Title: GATD3B (Putative glutamine amidotransferase-like class 1 domain-containing protein 3B, mitochondrial), Homo sapiens

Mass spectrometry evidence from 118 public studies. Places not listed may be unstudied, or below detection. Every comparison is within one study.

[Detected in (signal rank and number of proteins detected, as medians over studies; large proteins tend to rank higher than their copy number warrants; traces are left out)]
- thyroid: rank 160 of 2200 (1 study)
- AMO-1 cells: rank 260 of 5300 (1 study)
- endometrium: rank 320 of 4000 (1 study)
- mammary xenograft tumor (Homo sapiens with Mus musculus): rank 470 of 8100 (1 study)
- kidney organoids: rank 330 of 3500 (1 study)
- hippocampus: rank 380 of 4700 (2 studies, 340 to 430)
- heart: rank 210 of 1200 (2 studies)
- entorhinal cortex: rank 430 of 4800 (1 study)
- CA1 region of hippocampus: rank 460 of 5300 (1 study)
- differentiated neural progenitor cells: rank 490 of 5900 (1 study)
- kidney: rank 340 of 2500 (3 studies, 310 to 390)
- placental villi (Homo sapiens with Zika virus): rank 390 of 3200 (1 study)
- CD8+ T cell clones: rank 380 of 2800 (1 study)
- CD4+CCR6+ T cells: rank 530 of 5000 (1 study)
- perirhinal cortex: rank 530 of 4900 (1 study)
- white matter: rank 500 of 4100 (2 studies, 470 to 520)
- placenta: rank 390 of 2500 (1 study)
- Kasumi-1 cells: rank 500 of 4200 (1 study)
- placental villi: rank 440 of 3200 (1 study)
- synovial membrane: rank 660 of 7000 (1 study)
- hippocampal graft (Homo sapiens with Mus musculus): rank 690 of 7600 (1 study)
- T47D cells: rank 530 of 4600 (4 studies, 400 to 1200)
- astrocytes (Homo sapiens with Human immunodeficiency virus 1 with Severe acute respiratory syndrome coronavirus 2): rank 600 of 5600 (1 study)
- synovial fibroblasts: rank 400 of 2200 (1 study)
- astrocytes (Homo sapiens with Severe acute respiratory syndrome coronavirus 2): rank 690 of 5600 (1 study)
- temporal lobe: rank 570 of 3800 (1 study)
- BT12 cells: rank 480 of 2400 (1 study)
- pancreatic cancer cells: rank 630 of 4000 (1 study)
- mitral valve: rank 570 of 3000 (1 study)
- frontal cortex: rank 670 of 3900 (2 studies, 580 to 760)
- exocrine pancreas parenchyma: rank 550 of 2500 (1 study)
- midbrain organoids: rank 890 of 6300 (1 study)
- medulla oblongata: rank 630 of 2900 (1 study)
- parietal cortex: rank 720 of 3700 (1 study)
- astrocytes: rank 890 of 5600 (1 study)
- appendix: rank 550 of 2000 (1 study)
- ovarian carcinoma: rank 840 of 4400 (1 study)
- occipital cortex: rank 790 of 3800 (1 study)
- Burkitt lymphoma tumor: rank 910 of 4900 (1 study)
- bone marrow plasma cells: rank 700 of 2800 (1 study)
- SK-BR-3 cells: rank 980 of 5600 (1 study)
- Ewing sarcoma xenograft tumors (Homo sapiens with Mus musculus): rank 1000 of 5600 (1 study)
- iPSC-derived cardioids: rank 910 of 4600 (1 study)
- pancreatic β-like cell spheroids: rank 660 of 2400 (1 study)
- bronchoalveolar lavage fluid: rank 940 of 4600 (1 study)
- Ishikawa cells: rank 1200 of 6800 (1 study)
- SGBS preadipocytes: rank 750 of 2600 (1 study)
- meibomian gland carcinoma cells: rank 900 of 3800 (1 study)
- mesangial cells: rank 1200 of 6800 (1 study)
- iPSC-derived neural cells: rank 1400 of 8300 (1 study)
- MCF7 and T47D cells: rank 1300 of 7400 (1 study)
- seminal vesicle: rank 650 of 1800 (1 study)
- adrenal gland: rank 910 of 3600 (1 study)
- blood platelets: rank 980 of 4100 (1 study)
- temporal cortex: rank 1200 of 5300 (1 study)
- SNU-C5 cells (Homo sapiens with Escherichia coli): rank 1500 of 9100 (1 study)
- cultured breast cell line: rank 1300 of 6900 (1 study)
- pancreatic stroma: rank 710 of 2000 (1 study)
- MOLT-4 cells: rank 1100 of 5000 (1 study)
- tumor: rank 1300 of 6200 (1 study)
- pericytes (Homo sapiens with Severe acute respiratory syndrome coronavirus 2): rank 1300 of 6500 (1 study)
- NBL-S cells: rank 1000 of 3900 (1 study)
- NLF cells: rank 980 of 3600 (1 study)
- iPSC-derived podocytes: rank 970 of 3400 (1 study)
- tumor pericytes: rank 1300 of 5600 (1 study)
- myotubes: rank 1200 of 4800 (1 study)
- liver spheroids: rank 660 of 1500 (1 study)
- SNU-C5 cells: rank 1500 of 8000 (1 study)
- pancreatic islets: rank 1200 of 4700 (1 study)
- UM-UC-3 cells: rank 1300 of 5200 (1 study)
- pericytes (Homo sapiens with Human immunodeficiency virus 1 with Severe acute respiratory syndrome coronavirus 2): rank 1400 of 6500 (1 study)
- prostate: rank 900 of 2500 (1 study)
- cortical organoids: rank 1200 of 4100 (2 studies, 1100 to 1200)
- tonsil: rank 840 of 2200 (1 study)
- dermal microvascular endothelial cells: rank 1500 of 6500 (1 study)
- pericytes: rank 1500 of 6500 (1 study)
- glioma stem cells: rank 1600 of 6800 (2 studies, 710 to 2500)
- N/TERT-1 keratinocytes: rank 1600 of 6900 (1 study)
- iPSC-derived neuronal cells: rank 1700 of 7600 (1 study)
- THP-1 macrophages: rank 1400 of 4800 (3 studies, 1100 to 1900)
- BE(2)-C cells: rank 1500 of 5400 (2 studies, 1400 to 1600)
- honeycomb cyst airway: rank 1200 of 3500 (1 study)
- bone marrow mesenchymal stem cells: rank 1300 of 4000 (1 study)
- ovary: rank 1000 of 2300 (1 study)
- breast: rank 1700 of 5900 (1 study)
- HT-1080 cells: rank 2100 of 8500 (2 studies)
- sonicate fluid: rank 1200 of 2700 (1 study)
- SH-SY5Y cells: rank 1900 of 6600 (4 studies, 720 to 3600)
- U937 cells: rank 1900 of 6800 (2 studies, 1800 to 2100)
- BJ fibroblasts: rank 1200 of 2500 (1 study)
- anus: rank 1200 of 2600 (1 study)
- OECM-1 cells: rank 2100 of 6700 (1 study)
- fibroblastic foci: rank 1300 of 2700 (1 study)
- small airway: rank 1300 of 2600 (1 study)
- olfactory neuroepithelial cells: rank 1500 of 2900 (1 study)
- ovarian clear cell carcinoma cells: rank 2200 of 6100 (1 study)
- luminal progenitor cells: rank 2200 of 5800 (1 study)
- U1 cells (Homo sapiens with Human immunodeficiency virus 1): rank 2300 of 6400 (1 study)
- BT-549 cells: rank 2400 of 7000 (1 study)
- MDA-MB-231 cells: rank 2200 of 5700 (7 studies, 1100 to 3800)
- colorectal cancer organoid cells: rank 1600 of 3000 (1 study)
- OVCAR-8 cells: rank 2300 of 6000 (1 study)
- oral squamous cell carcinoma: rank 2000 of 4600 (1 study)
- placenta barrier model: rank 2500 of 7000 (1 study)
- Calu-3 cells (Homo sapiens with Severe acute respiratory syndrome coronavirus 2): rank 2600 of 7400 (1 study)
- epithelium overlying fibroblastic foci: rank 1500 of 2500 (1 study)
- A549 cells (Homo sapiens with Human adenovirus C serotype 5): rank 2300 of 5600 (1 study)
- MDA-MB-231-LM2 cells: rank 2400 of 5600 (1 study)
- U-87 MG cells: rank 1600 of 2500 (1 study)
- CHLA-266 cells: rank 1800 of 2700 (1 study)
- nasal mucosa: rank 2300 of 4000 (1 study)
- SeAx cells: rank 2200 of 3500 (1 study)
- iPSC-derived cortical neurons: rank 2600 of 4600 (1 study)
- pleura: rank 3000 of 5500 (1 study)
- 1BR3-hTERT cells: rank 3700 of 7400 (1 study)

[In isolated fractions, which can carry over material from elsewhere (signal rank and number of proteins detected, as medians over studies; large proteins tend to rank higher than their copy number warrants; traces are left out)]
- hippocampus, lysis buffer extract: rank 160 of 4300 (1 study)
- retina, lysis buffer extract: rank 200 of 4400 (1 study)
- hippocampus, RIPA buffer extract: rank 280 of 4200 (1 study)
- HD-MB03 cells, nucleus: rank 240 of 2200 (1 study)
- retina, RIPA buffer extract: rank 420 of 4600 (1 study)
- PC-3 cells, membranes: rank 430 of 4600 (1 study)
- NCCIT cells, membranes: rank 570 of 3400 (1 study)
- MOLM-13 cells, mitochondria: rank 460 of 2100 (1 study)
- white matter, extracellular vesicles: rank 830 of 3500 (1 study)
- AMO-1 cells, cell surface: rank 980 of 3400 (1 study)

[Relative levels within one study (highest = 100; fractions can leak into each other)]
- fractions of HEK293T cells: whole 100, REEP5-positive ER membrane vesicles 45, microsomes 44
- fractions of HEK293T cells: whole 100, SEC61b-positive ER membrane vesicles 36, microsomes 20

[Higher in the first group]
- human 1BR3-hTERT immortalized fibroblasts | 6 Gy irradiation (48 h) vs untreated, in PBRM1 knockout cells | 1.7x (n=2)
- human A549 lung adenocarcinoma cells | dexamethasone (1 µM, 48 h) vs untreated | 1.5x (n=4)
- primary human brain astrocytes cultured from healthy cortical tissue | HIV-1 and SARS-CoV-2 co-infection vs mock | 1.5x (n=3)
- adipocytes differentiated in culture from stromal vascular fraction cells of human subcutaneous adipose tissue | rosiglitazone vs solvent control | 4.9x (n=7)
- human hiPSC-derived Ngn2-induced neurons vs human hiPSCs | Ngn2-induced neurons (18 days) vs hiPSCs | 1.7x (n=2)
- human iPSC-derived cardiomyocytes | day 60 vs day 5 of maturation, wild type | 4.7x (n=3)
- human iPSC-derived cardiomyocytes | day 60 vs day 5 of maturation, cTnC D65A mutant | 1.9x (n=3)
- human K562 chronic myeloid leukemia cells and their imatinib-resistant derivative ImR | imatinib-resistant ImR vs parental K562, both drug-free | 1.3x (n=4)
- immortalized human KM155C25 skeletal muscle satellite cells | differentiation day 1 (24 h) vs proliferating myoblasts (day -1) | 1.4x (n=3)
- immortalized human KM155C25 skeletal muscle satellite cells | differentiation day 2 (48 h) vs proliferating myoblasts (day -1) | 1.7x (n=3)
- immortalized human KM155C25 skeletal muscle satellite cells | differentiation day 3 (72 h) vs proliferating myoblasts (day -1) | 1.9x (n=3)
- immortalized human KM155C25 skeletal muscle satellite cells | differentiation day 4 (96 h) vs proliferating myoblasts (day -1) | 2.1x (n=3)
- human MDA-MB-231 breast cancer cells | palbociclib (7 days) vs DMSO, in serum-containing medium | 1.5x (n=2)
- human MDA-MB-231 breast cancer cells | palbociclib (7 days) vs DMSO, serum-free medium for the last 24 h | 1.5x (n=3)
- serum-free culture medium of human MDA-MB-231 breast cancer cells | palbociclib (7 days) vs DMSO | 1.4x (n=3)
- human MDA-MB-231 triple-negative breast cancer cells | radioresistant vs parental (radiosensitive) | 1.9x (n=3)
- human mesenchymal stem cells during induced adipogenic differentiation | day 2 vs day 0 of adipogenic induction, no inhibitor | 1.7x (n=3)
- primary human myotubes differentiated in culture from skeletal muscle myoblasts in serum-free medium | day 10 vs day 1 of differentiation, without IGF1 | 1.5x (n=4)
- primary human myotubes differentiated in culture from skeletal muscle myoblasts in serum-free medium | day 10 vs day 1 of differentiation, with IGF1 | 2x (n=4)
- human PANC-1 pancreatic cancer cells | PRLX-93936 (500 nM, 10 h) vs DMSO | 1.5x (n=3)
- post-mortem middle temporal lobe grey matter from human donors | early-onset Alzheimer's disease vs age-matched cognitively unimpaired younger controls | 1.8x (n=11)
- post-mortem middle temporal lobe grey matter from human donors | late-onset Alzheimer's disease vs age-matched cognitively unimpaired older controls | 1.6x (n=31)
- human U937 promonocytic cells | DON vs untreated | 1.4x (n=3)
- human U937 promonocytic cells | DON plus prostratin vs untreated | 1.4x (n=3)

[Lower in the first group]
- frontal cortex tissue homogenates from human donors | cerebral amyloid angiopathy vs non-demented controls (Braak 0-3) | 1.5x (n=5)
- human HT-1080 fibrosarcoma cells | elesclomol with CuCl2 vs vehicle (DMSO) | 1.3x (n=3)
- lysosomes isolated by Lyso-IP from human K562 CRISPRi cells (total lysosomal extract) | MYLIP knockdown vs non-targeting control | 1.5x (n=3)
- formalin-fixed paraffin-embedded liver tissue from patients with hepatocellular carcinoma | lymphocyte-rich hepatocellular carcinoma vs adjacent normal tissue | 2.4x (n=13)
- sonicate fluid from arthroplasty components removed at revision surgery from people | periprosthetic joint infection vs non-infectious arthroplasty failure | 3.5x (n=24)

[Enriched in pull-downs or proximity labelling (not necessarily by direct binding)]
- streptavidin pull-downs of probe-labelled HEK293 cell lysate | alkyne probe ABP865 pull-down vs DMSO | quantified only in Probe ABP865 (n=3)
- streptavidin pull-downs from patient-derived glioblastoma culture U3017MG | surface-biotinylated capture vs control capture, hypoxia | quantified only in Surface hypoxia (n=3)
- GFP-trap pull-downs from human RPE1 WDR34-knockout cells stably expressing GFP-tagged proteins, after DSP cross-linking | GFP-WDR34 wild type pull-down vs GFP alone | 2.7x (n=3)

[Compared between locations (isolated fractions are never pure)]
- human HEK293T cells expressing cleavable epitope-tagged REEP5 | microsomes vs cell lysate | 2.4x lower (n=3)
- human HEK293T cells expressing cleavable epitope-tagged SEC61b | microsomes vs cell lysate | 5.1x lower (n=3)